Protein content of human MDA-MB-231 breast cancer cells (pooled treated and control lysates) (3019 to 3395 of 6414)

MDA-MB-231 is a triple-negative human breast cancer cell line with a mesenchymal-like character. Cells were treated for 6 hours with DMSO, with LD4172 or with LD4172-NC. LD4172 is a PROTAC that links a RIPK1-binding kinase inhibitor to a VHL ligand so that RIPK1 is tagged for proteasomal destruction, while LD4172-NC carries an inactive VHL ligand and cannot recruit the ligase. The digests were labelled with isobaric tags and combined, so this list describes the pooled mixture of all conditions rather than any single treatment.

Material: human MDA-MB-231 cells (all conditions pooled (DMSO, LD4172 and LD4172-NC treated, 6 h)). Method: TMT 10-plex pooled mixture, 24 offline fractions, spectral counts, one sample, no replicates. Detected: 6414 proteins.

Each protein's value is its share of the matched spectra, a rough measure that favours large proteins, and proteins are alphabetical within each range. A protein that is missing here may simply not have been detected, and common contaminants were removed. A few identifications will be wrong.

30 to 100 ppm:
  AAAS, Aladin [Q9NRG9]
  AAMDC, Mth938 domain-containing protein [Q9H7C9]
  AAR2, Protein AAR2 homolog [Q9Y312]
  AARSD1, Alanyl-tRNA editing protein Aarsd1 [Q9BTE6]
  ABCC3, ATP-binding cassette sub-family C member 3 [O15438]
  ABCD1, ATP-binding cassette sub-family D member 1 [P33897]
  ABHD11, sn-1-specific diacylglycerol lipase ABHD11 [Q8NFV4]
  ABR, Active breakpoint cluster region-related protein [Q12979]
  ABRAXAS2, BRISC complex subunit Abraxas 2 [Q15018]
  ACAA1, 3-ketoacyl-CoA thiolase, peroxisomal [P09110]
  ACOT2, Acyl-coenzyme A thioesterase 2, mitochondrial [P49753]
  ACOX1, Peroxisomal acyl-coenzyme A oxidase 1 [Q15067]
  ACP1, Low molecular weight phosphotyrosine protein phosphatase [P24666]
  ACTBL2, Beta-actin-like protein 2 [Q562R1]
  ADAM15, Disintegrin and metalloproteinase domain-containing protein 15 [Q13444]
  ADD3, Gamma-adducin [Q9UEY8]
  AGAP3, Arf-GAP with GTPase, ANK repeat and PH domain-containing protein 3 [Q96P47]
  AGGF1, Angiogenic factor with G patch and FHA domains 1 [Q8N302]
  AHR, Aryl hydrocarbon receptor [P35869]
  ALDH6A1, Methylmalonate-semialdehyde/malonate-semialdehyde dehydrogenase [acylating], mitochondrial [Q02252]
  AMPD3, AMP deaminase 3 [Q01432]
  ANKRD13A, Ankyrin repeat domain-containing protein 13A [Q8IZ07]
  ANXA8L1, Annexin A8-like protein 1 [Q5VT79]
  APBB1IP, Amyloid beta A4 precursor protein-binding family B member 1-interacting protein [Q7Z5R6]
  APBB2, Amyloid beta precursor protein binding family B member 2 [Q92870]
  ARFGAP1, ADP-ribosylation factor GTPase-activating protein 1 [Q8N6T3]
  ARFIP2, Arfaptin-2 [P53365]
  ARHGAP12, Rho GTPase-activating protein 12 [Q8IWW6]
  ARHGAP23, Rho GTPase-activating protein 23 [Q9P227]
  ARHGEF5, Rho guanine nucleotide exchange factor 5 [Q12774]
  ARIH1, E3 ubiquitin-protein ligase ARIH1 [Q9Y4X5]
  ARPC1A, Actin-related protein 2/3 complex subunit 1A [Q92747]
  ATF6, Cyclic AMP-dependent transcription factor ATF-6 alpha [P18850]
  ATP5IF1, ATPase inhibitor, mitochondrial [Q9UII2]
  ATP5PO, ATP synthase peripheral stalk subunit OSCP, mitochondrial [P48047]
  ATP6V0A2, V-type proton ATPase 116 kDa subunit a 2 [Q9Y487]
  ATP6V1D, V-type proton ATPase subunit D [Q9Y5K8]
  ATRN, Attractin [O75882]
  BAX, Apoptosis regulator BAX [Q07812]
  BCAP29, B-cell receptor-associated protein 29 [Q9UHQ4]
  BCAT2, Branched-chain-amino-acid aminotransferase, mitochondrial [O15382]
  BCL9L, B-cell CLL/lymphoma 9-like protein [Q86UU0]
  BECN1, Beclin-1 [Q14457]
  BPNT1, 3'(2'),5'-bisphosphate nucleotidase 1 [O95861]
  BRAF, Serine/threonine-protein kinase B-raf [P15056]
  BRCA1, Breast cancer type 1 susceptibility protein [P38398]
  C2CD5, C2 domain-containing protein 5 [Q86YS7]
  CACNA2D1, Voltage-dependent calcium channel subunit alpha-2/delta-1 [P54289]
  CAMSAP2, Calmodulin-regulated spectrin-associated protein 2 [Q08AD1]
  CAPN7, Calpain-7 [Q9Y6W3]
  CASKIN2, Caskin-2 [Q8WXE0]
  CASP8, Caspase-8 [Q14790]
  CAVIN3, Caveolae-associated protein 3 [Q969G5]
  CBX3, Chromobox protein homolog 3 [Q13185]
  CCDC51, Mitochondrial potassium channel [Q96ER9]
  CCPG1, Cell cycle progression protein 1 [Q9ULG6]
  CCS, Copper chaperone for superoxide dismutase [O14618]
  CD2BP2, CD2 antigen cytoplasmic tail-binding protein 2 [O95400]
  CD63, CD63 antigen [P08962]
  CDK9, Cyclin-dependent kinase 9 [P50750]
  CEP85, Centrosomal protein of 85 kDa [Q6P2H3]
  CFAP20, Cilia- and flagella-associated protein 20 [Q9Y6A4]
  CHEK1, Serine/threonine-protein kinase Chk1 [O14757]
  CHMP2A, Charged multivesicular body protein 2a [O43633]
  CLEC16A, Protein CLEC16A [Q2KHT3]
  CLPP, ATP-dependent Clp protease proteolytic subunit, mitochondrial [Q16740]
  CNOT9, CCR4-NOT transcription complex subunit 9 [Q92600]
  COL4A2, Collagen alpha-2(IV) chain [P08572]
  COL6A1, Collagen alpha-1(VI) chain [P12109]
  COL6A3, Collagen alpha-3(VI) chain [P12111]
  COPS7A, COP9 signalosome complex subunit 7a [Q9UBW8]
  COX6B1, Cytochrome c oxidase subunit 6B1 [P14854]
  CPNE8, Copine-8 [Q86YQ8]
  CREBBP, CREB-binding protein [Q92793]
  CRYZ, Quinone oxidoreductase [Q08257]
  CRYZL1, Quinone oxidoreductase-like protein 1 [O95825]
  CS, Citrate synthase, mitochondrial [O75390]
  CSPG4, Chondroitin sulfate proteoglycan 4 [Q6UVK1]
  CSTB, Cystatin-B [P04080]
  CTDSPL2, CTD small phosphatase-like protein 2 [Q05D32]
  CTNNBL1, Beta-catenin-like protein 1 [Q8WYA6]
  CTPS2, CTP synthase 2 [Q9NRF8]
  CTSL, Procathepsin L [P07711]
  CWC25, Pre-mRNA-splicing factor CWC25 homolog [Q9NXE8]
  CWF19L2, CWF19-like protein 2 [Q2TBE0]
  CXXC1, CXXC-type zinc finger protein 1 [Q9P0U4]
  CYB5A, Cytochrome b5 [P00167]
  CYC1, Cytochrome c1, heme protein, mitochondrial [P08574]
  DAGLB, Diacylglycerol lipase-beta [Q8NCG7]
  DAP3, Small ribosomal subunit protein mS29 [P51398]
  DCTN3, Dynactin subunit 3 [O75935]
  DDX51, ATP-dependent RNA helicase DDX51 [Q8N8A6]
  DDX60, Probable ATP-dependent RNA helicase DDX60 [Q8IY21]
  DDX60L, Probable ATP-dependent RNA helicase DDX60-like [Q5H9U9]
  DHRS7B, Dehydrogenase/reductase SDR family member 7B [Q6IAN0]
  DHX32, Putative pre-mRNA-splicing factor ATP-dependent RNA helicase DHX32 [Q7L7V1]
  DHX35, Probable ATP-dependent RNA helicase DHX35 [Q9H5Z1]
  DHX36, ATP-dependent DNA/RNA helicase DHX36 [Q9H2U1]
  DIP2C, Disco-interacting protein 2 homolog C [Q9Y2E4]
  DNAJB2, DnaJ homolog subfamily B member 2 [P25686]
  DNPEP, Aspartyl aminopeptidase [Q9ULA0]
  DNTTIP1, Deoxynucleotidyltransferase terminal-interacting protein 1 [Q9H147]
  DOCK4, Dedicator of cytokinesis protein 4 [Q8N1I0]
  DPP4, Dipeptidyl peptidase 4 [P27487]
  DPP7, Dipeptidyl peptidase 2 [Q9UHL4]
  DVL2, Segment polarity protein dishevelled homolog DVL-2 [O14641]
  ECD, Protein ecdysoneless homolog [O95905]
  EDC3, Enhancer of mRNA-decapping protein 3 [Q96F86]
  EEF2K, Eukaryotic elongation factor 2 kinase [O00418]
  EEFSEC, Selenocysteine-specific elongation factor [P57772]
  EFR3A, Protein EFR3 homolog A [Q14156]
  EIF2B5, Translation initiation factor eIF2B subunit epsilon [Q13144]
  EIF4A2, Eukaryotic initiation factor 4A-II [Q14240]
  ELOC, Elongin-C [Q15369]
  ELP4, Elongator complex protein 4 [Q96EB1]
  EMC2, ER membrane protein complex subunit 2 [Q15006]
  ENO2, Gamma-enolase [P09104]
  ESAM, Endothelial cell-selective adhesion molecule [Q96AP7]
  ETHE1, Persulfide dioxygenase ETHE1, mitochondrial [O95571]
  FAM111B, Serine protease FAM111B [Q6SJ93]
  FCHO2, F-BAR domain only protein 2 [Q0JRZ9]
  FDX1, Adrenodoxin, mitochondrial [P10109]
  FER, Tyrosine-protein kinase Fer [P16591]
  FGD6, FYVE, RhoGEF and PH domain-containing protein 6 [Q6ZV73]
  FIG4, Polyphosphoinositide phosphatase [Q92562]
  FIP1L1, Pre-mRNA 3'-end-processing factor FIP1 [Q6UN15]
  FMN1, Formin-1 [Q68DA7]
  FMNL2, Formin-like protein 2 [Q96PY5]
  FNDC3A, Fibronectin type-III domain-containing protein 3A [Q9Y2H6]
  FOXK2, Forkhead box protein K2 [Q01167]
  FOXRED1, FAD-dependent oxidoreductase domain-containing protein 1 [Q96CU9]
  GALNT3, Polypeptide N-acetylgalactosaminyltransferase 3 [Q14435]
  GALNT7, N-acetylgalactosaminyltransferase 7 [Q86SF2]
  GGT1, Glutathione hydrolase 1 proenzyme [P19440]
  GLRX3, Glutaredoxin-3 [O76003]
  GMIP, GEM-interacting protein [Q9P107]
  GMPPB, Mannose-1-phosphate guanylyltransferase catalytic subunit beta [Q9Y5P6]
  GNAO1, Guanine nucleotide-binding protein G(o) subunit alpha [P09471]
  GOSR1, Golgi SNAP receptor complex member 1 [O95249]
  GPAA1, GPI-anchor transamidase component GPAA1 [O43292]
  GPSM1, G-protein-signaling modulator 1 [Q86YR5]
  GPX4, Phospholipid hydroperoxide glutathione peroxidase GPX4 [P36969]
  GSDMD, Gasdermin-D [P57764]
  GSTM4, Glutathione S-transferase Mu 4 [Q03013]
  GTF2F2, General transcription factor IIF subunit 2 [P13984]
  GTF2H2/GTF2H2C, General transcription factor IIH subunit 2 [Q13888]
  GTF3C4, General transcription factor 3C polypeptide 4 [Q9UKN8]
  GTPBP2, GTP-binding protein 2 [Q9BX10]
  HACD3, Very-long-chain (3R)-3-hydroxyacyl-CoA dehydratase 3 [Q9P035]
  HEBP2, Heme-binding protein 2 [Q9Y5Z4]
  HJURP, Holliday junction recognition protein [Q8NCD3]
  HMGCL, Hydroxymethylglutaryl-CoA lyase, mitochondrial [P35914]
  HMGCS1, Hydroxymethylglutaryl-CoA synthase, cytoplasmic [Q01581]
  HNRNPH2, Heterogeneous nuclear ribonucleoprotein H2 [P55795]
  HNRNPLL, Heterogeneous nuclear ribonucleoprotein L-like [Q8WVV9]
  HOOK2, Protein Hook homolog 2 [Q96ED9]
  IFIT5, Interferon-induced protein with tetratricopeptide repeats 5 [Q13325]
  IGF1R, Insulin-like growth factor 1 receptor [P08069]
  IGF2BP3, Insulin-like growth factor 2 mRNA-binding protein 3 [O00425]
  IGFBP4, Insulin-like growth factor-binding protein 4 [P22692]
  INPP4B, Inositol polyphosphate 4-phosphatase type II [O15327]
  INPP5B, Type II inositol 1,4,5-trisphosphate 5-phosphatase [P32019]
  IRF3, Interferon regulatory factor 3 [Q14653]
  ISG15, Ubiquitin-like protein ISG15 [P05161]
  ITGB2, Integrin beta-2 [P05107]
  ITSN1, Intersectin-1 [Q15811]
  KEAP1, Kelch-like ECH-associated protein 1 [Q14145]
  KIN, DNA/RNA-binding protein KIN17 [O60870]
  KLC3, Kinesin light chain 3 [Q6P597]
  KMT2B, Histone-lysine N-methyltransferase 2B [Q9UMN6]
  KNOP1, Lysine-rich nucleolar protein 1 [Q1ED39]
  KPNA1, Importin subunit alpha-5 [P52294]
  KPNA4, Importin subunit alpha-3 [O00629]
  KTI12, Protein KTI12 homolog [Q96EK9]
  LATS1, Serine/threonine-protein kinase LATS1 [O95835]
  LCOR, Ligand-dependent corepressor [Q96JN0]
  LIX1L, LIX1-like protein [Q8IVB5]
  LMAN2, Vesicular integral-membrane protein VIP36 [Q12907]
  LPCAT1, Lysophosphatidylcholine acyltransferase 1 [Q8NF37]
  LPIN1, Phosphatidate phosphatase LPIN1 [Q14693]
  LRP12, Low-density lipoprotein receptor-related protein 12 [Q9Y561]
  LTN1, E3 ubiquitin-protein ligase listerin [O94822]
  LUC7L, Putative RNA-binding protein Luc7-like 1 [Q9NQ29]
  LYPLA2, Acyl-protein thioesterase 2 [O95372]
  LYST, Lysosomal-trafficking regulator [Q99698]
  LZTFL1, Leucine zipper transcription factor-like protein 1 [Q9NQ48]
  MAD2L1, Mitotic spindle assembly checkpoint protein MAD2A [Q13257]
  MAP2K2, Dual specificity mitogen-activated protein kinase kinase 2 [P36507]
  MAP3K4, Mitogen-activated protein kinase kinase kinase 4 [Q9Y6R4]
  MAP3K7, Mitogen-activated protein kinase kinase kinase 7 [O43318]
  MAST2, Microtubule-associated serine/threonine-protein kinase 2 [Q6P0Q8]
  MATN2, Matrilin-2 [O00339]
  MCTS1, Malignant T-cell-amplified sequence 1 [Q9ULC4]
  METTL16, RNA N(6)-adenosine-methyltransferase METTL16 [Q86W50]
  METTL2B, tRNA N(3)-cytidine methyltransferase METTL2B [Q6P1Q9]
  MFN1, Mitofusin-1 [Q8IWA4]
  MICALL2, MICAL-like protein 2 [Q8IY33]
  MICU1, Calcium uptake protein 1, mitochondrial [Q9BPX6]
  MOB4, MOB-like protein phocein [Q9Y3A3]
  MORC2, ATPase MORC2 [Q9Y6X9]
  MPHOSPH10, U3 small nucleolar ribonucleoprotein protein MPP10 [O00566]
  MPHOSPH8, M-phase phosphoprotein 8 [Q99549]
  MPST, 3-mercaptopyruvate sulfurtransferase [P25325]
  MRPL17, Large ribosomal subunit protein bL17m [Q9NRX2]
  MRPL24, Large ribosomal subunit protein uL24m [Q96A35]
  MRPL38, Large ribosomal subunit protein mL38 [Q96DV4]
  MRPS15, Small ribosomal subunit protein uS15m [P82914]
  MSH3, DNA mismatch repair protein Msh3 [P20585]
  MTA1, Metastasis-associated protein MTA1 [Q13330]
  MTX1, Metaxin-1 [Q13505]
  MTX2, Metaxin-2 [O75431]
  MTX3, Metaxin-3 [Q5HYI7]
  MYO10, Unconventional myosin-X [Q9HD67]
  MYO5A, Unconventional myosin-Va [Q9Y4I1]
  NAA16, N-alpha-acetyltransferase 16, NatA auxiliary subunit [Q6N069]
  NCK1, SH2/SH3 adapter protein NCK1 [P16333]
  NCOA3, Nuclear receptor coactivator 3 [Q9Y6Q9]
  NDUFAF4, NADH dehydrogenase [ubiquinone] 1 alpha subcomplex assembly factor 4 [Q9P032]
  NDUFS2, NADH dehydrogenase [ubiquinone] iron-sulfur protein 2, mitochondrial [O75306]
  NDUFS3, NADH dehydrogenase [ubiquinone] iron-sulfur protein 3, mitochondrial [O75489]
  NEDD4, E3 ubiquitin-protein ligase NEDD4 [P46934]
  NEU1, Sialidase-1 [Q99519]
  NFKB1, Nuclear factor NF-kappa-B p105 subunit [P19838]
  NHS, Actin remodeling regulator NHS [Q6T4R5]
  NIFK, MKI67 FHA domain-interacting nucleolar phosphoprotein [Q9BYG3]
  NMNAT1, Nicotinamide/nicotinic acid mononucleotide adenylyltransferase 1 [Q9HAN9]
  NMT2, Glycylpeptide N-tetradecanoyltransferase 2 [O60551]
  NOTCH1, Neurogenic locus notch homolog protein 1 [P46531]
  NPAT, Protein NPAT [Q14207]
  NUF2, Kinetochore protein Nuf2 [Q9BZD4]
  NUP35, Nucleoporin NUP35 [Q8NFH5]
  NVL, Nuclear valosin-containing protein-like [O15381]
  OGFOD1, Prolyl 3-hydroxylase OGFOD1 [Q8N543]
  OPHN1, Oligophrenin-1 [O60890]
  ORC1, Origin recognition complex subunit 1 [Q13415]
  ORC5, Origin recognition complex subunit 5 [O43913]
  PAFAH1B2, Platelet-activating factor acetylhydrolase IB subunit alpha2 [P68402]
  PAPOLA, Poly(A) polymerase alpha [P51003]
  PCID2, PCI domain-containing protein 2 [Q5JVF3]
  PCLAF, PCNA-associated factor [Q15004]
  PEG10, Retrotransposon-derived protein PEG10 [Q86TG7]
  PFKFB3, 6-phosphofructo-2-kinase/fructose-2,6-bisphosphatase 3 [Q16875]
  PFKFB4, 6-phosphofructo-2-kinase/fructose-2,6-bisphosphatase 4 [Q16877]
  PHF1, PHD finger protein 1 [O43189]
  PIEZO1, Piezo-type mechanosensitive ion channel component 1 [Q92508]
  PIP5K1A, Phosphatidylinositol 4-phosphate 5-kinase type-1 alpha [Q99755]
  PITPNM1, Membrane-associated phosphatidylinositol transfer protein 1 [O00562]
  PLAT, Tissue-type plasminogen activator [P00750]
  PLRG1, Pleiotropic regulator 1 [O43660]
  PMM1, Phosphomannomutase 1 [Q92871]
  POFUT1, GDP-fucose protein O-fucosyltransferase 1 [Q9H488]
  POLR1F, DNA-directed RNA polymerase I subunit RPA43 [Q3B726]
  POLR2I, DNA-directed RNA polymerase II subunit RPB9 [P36954]
  PPCS, Phosphopantothenate--cysteine ligase [Q9HAB8]
  PPIE, Peptidyl-prolyl cis-trans isomerase E [Q9UNP9]
  PPIH, Peptidyl-prolyl cis-trans isomerase H [O43447]
  PPM1F, Protein phosphatase 1F [P49593]
  PPP1R2, Protein phosphatase inhibitor 2 [P41236]
  PRC1, Protein regulator of cytokinesis 1 [O43663]
  PRKACA, cAMP-dependent protein kinase catalytic subunit alpha [P17612]
  PRPF31, U4/U6 small nuclear ribonucleoprotein Prp31 [Q8WWY3]
  PRPF38B, Pre-mRNA-splicing factor 38B [Q5VTL8]
  PRPF39, Pre-mRNA-processing factor 39 [Q86UA1]
  PSMB6, Proteasome subunit beta type-6 [P28072]
  PTCD1, Pentatricopeptide repeat-containing protein 1, mitochondrial [O75127]
  PTER, N-acetyltaurine hydrolase [Q96BW5]
  PTPN3, Tyrosine-protein phosphatase non-receptor type 3 [P26045]
  PTPN6, Tyrosine-protein phosphatase non-receptor type 6 [P29350]
  PTPRA, Receptor-type tyrosine-protein phosphatase alpha [P18433]
  PTPRS, Receptor-type tyrosine-protein phosphatase S [Q13332]
  PVR, Poliovirus receptor [P15151]
  QSER1, Glutamine and serine-rich protein 1 [Q2KHR3]
  RAB34, Ras-related protein Rab-34 [Q9BZG1]
  RABGEF1, Rab5 GDP/GTP exchange factor [Q9UJ41]
  RAD1, Cell cycle checkpoint protein RAD1 [O60671]
  RALGAPB, Ral GTPase-activating protein subunit beta [Q86X10]
  RANBP1, Ran-specific GTPase-activating protein [P43487]
  RBM15B, Putative RNA-binding protein 15B [Q8NDT2]
  RBM42, RNA-binding protein 42 [Q9BTD8]
  RBSN, Rabenosyn-5 [Q9H1K0]
  RC3H2, Roquin-2 [Q9HBD1]
  RECQL5, ATP-dependent DNA helicase Q5 [O94762]
  RETSAT, All-trans-retinol 13,14-reductase [Q6NUM9]
  RNF123, E3 ubiquitin-protein ligase RNF123 [Q5XPI4]
  RNGTT, mRNA-capping enzyme [O60942]
  ROR1, Inactive tyrosine-protein kinase transmembrane receptor ROR1 [Q01973]
  RPL35A, Large ribosomal subunit protein eL33 [P18077]
  RPL38, Large ribosomal subunit protein eL38 [P63173]
  RPP38, Ribonuclease P protein subunit p38 [P78345]
  RPS12, Small ribosomal subunit protein eS12 [P25398]
  RRAD, GTP-binding protein RAD [P55042]
  RRAGA, Ras-related GTP-binding protein A [Q7L523]
  RRP36, Ribosomal RNA processing protein 36 homolog [Q96EU6]
  RRP8, Ribosomal RNA-processing protein 8 [O43159]
  SAMD4B, Protein Smaug homolog 2 [Q5PRF9]
  SCPEP1, Retinoid-inducible serine carboxypeptidase [Q9HB40]
  SEMA3B, Semaphorin-3B [Q13214]
  SENP1, Sentrin-specific protease 1 [Q9P0U3]
  SENP6, Sentrin-specific protease 6 [Q9GZR1]
  SEZ6L2, Seizure 6-like protein 2 [Q6UXD5]
  SF1, Splicing factor 1 [Q15637]
  SF3A2, Splicing factor 3A subunit 2 [Q15428]
  SH3PXD2A, SH3 and PX domain-containing protein 2A [Q5TCZ1]
  SH3PXD2B, SH3 and PX domain-containing protein 2B [A1X283]
  SLC27A1, Long-chain fatty acid transport protein 1 [Q6PCB7]
  SLC30A9, Proton-coupled zinc antiporter SLC30A9, mitochondrial [Q6PML9]
  SLC4A2, Anion exchange protein 2 [P04920]
  SLIT2, Slit homolog 2 protein [O94813]
  SMAD4, Mothers against decapentaplegic homolog 4 [Q13485]
  SMAP, Small acidic protein [O00193]
  SMCR8, Guanine nucleotide exchange protein SMCR8 [Q8TEV9]
  SNAP23, Synaptosomal-associated protein 23 [O00161]
  SNCG, Gamma-synuclein [O76070]
  SNRPB2, U2 small nuclear ribonucleoprotein B'' [P08579]
  SNU13, NHP2-like protein 1 [P55769]
  SNX5, Sorting nexin-5 [Q9Y5X3]
  SORBS3, Vinexin [O60504]
  SPG11, Spatacsin [Q96JI7]
  SPIRE1, Protein spire homolog 1 [Q08AE8]
  SRCAP, Helicase SRCAP [Q6ZRS2]
  SRFBP1, Serum response factor-binding protein 1 [Q8NEF9]
  SRGAP1, SLIT-ROBO Rho GTPase-activating protein 1 [Q7Z6B7]
  SSR3, Translocon-associated protein subunit gamma [Q9UNL2]
  SSU72, RNA polymerase II subunit A C-terminal domain phosphatase SSU72 [Q9NP77]
  STARD7, StAR-related lipid transfer protein 7, mitochondrial [Q9NQZ5]
  STAT5B, Signal transducer and activator of transcription 5B [P51692]
  STK39, STE20/SPS1-related proline-alanine-rich protein kinase [Q9UEW8]
  STK4, Serine/threonine-protein kinase 4 [Q13043]
  STRN3, Striatin-3 [Q13033]
  STX4, Syntaxin-4 [Q12846]
  STX6, Syntaxin-6 [O43752]
  SUDS3, Sin3 histone deacetylase corepressor complex component SDS3 [Q9H7L9]
  SUGP1, SURP and G-patch domain-containing protein 1 [Q8IWZ8]
  TAF2, Transcription initiation factor TFIID subunit 2 [Q6P1X5]
  TAF5, Transcription initiation factor TFIID subunit 5 [Q15542]
  TECPR2, Tectonin beta-propeller repeat-containing protein 2 [O15040]
  TEX10, Testis-expressed protein 10 [Q9NXF1]
  TEX2, Testis-expressed protein 2 [Q8IWB9]
  THOC6, THO complex subunit 6 [Q86W42]
  TKFC, Triokinase/FMN cyclase [Q3LXA3]
  TLK2, Serine/threonine-protein kinase tousled-like 2 [Q86UE8]
  TMED10, Transmembrane emp24 domain-containing protein 10 [P49755]
  TMEM106B, Transmembrane protein 106B [Q9NUM4]
  TMEM209, Transmembrane protein 209 [Q96SK2]
  TMEM63B, Mechanosensitive cation channel TMEM63B [Q5T3F8]
  TNFRSF10B, Tumor necrosis factor receptor superfamily member 10B [O14763]
  TNFRSF21, Tumor necrosis factor receptor superfamily member 21 [O75509]
  TNIP2, TNFAIP3-interacting protein 2 [Q8NFZ5]
  TP53RK, EKC/KEOPS complex subunit TP53RK [Q96S44]
  TRAF6, TNF receptor-associated factor 6 [Q9Y4K3]
  TRAM1, Translocating chain-associated membrane protein 1 [Q15629]
  TSNAX, Translin-associated protein X [Q99598]
  TSR3, 18S rRNA aminocarboxypropyltransferase [Q9UJK0]
  TTC28, Tetratricopeptide repeat protein 28 [Q96AY4]
  TTC4, Tetratricopeptide repeat protein 4 [O95801]
  TTN, Titin [Q8WZ42]
  TXNDC9, Thioredoxin domain-containing protein 9 [O14530]
  TYMP, Thymidine phosphorylase [P19971]
  UBA7, Ubiquitin-like modifier-activating enzyme 7 [P41226]
  UBE2Q1, Ubiquitin-conjugating enzyme E2 Q1 [Q7Z7E8]
  UBTD2, Ubiquitin domain-containing protein 2 [Q8WUN7]
  URB1, Nucleolar pre-ribosomal-associated protein 1 [O60287]
  USP22, Ubiquitin carboxyl-terminal hydrolase 22 [Q9UPT9]
  USP32, Ubiquitin carboxyl-terminal hydrolase 32 [Q8NFA0]
  VPS4A, Vacuolar protein sorting-associated protein 4A [Q9UN37]
  VTI1B, Vesicle transport through interaction with t-SNAREs homolog 1B [Q9UEU0]
  VWA8, von Willebrand factor A domain-containing protein 8 [A3KMH1]
  WDR47, WD repeat-containing protein 47 [O94967]
  WDR59, GATOR2 complex protein WDR59 [Q6PJI9]
  WDR6, tRNA (34-2'-O)-methyltransferase regulator WDR6 [Q9NNW5]
  WIZ, Protein Wiz [O95785]
  XYLB, Xylulose kinase [O75191]
  ZBTB11, Zinc finger and BTB domain-containing protein 11 [O95625]
  ZBTB21, Zinc finger and BTB domain-containing protein 21 [Q9ULJ3]
  ZGPAT, Zinc finger CCCH-type with G patch domain-containing protein [Q8N5A5]
  ZNF148, Zinc finger protein 148 [Q9UQR1]
  ZNF451, E3 SUMO-protein ligase ZNF451 [Q9Y4E5]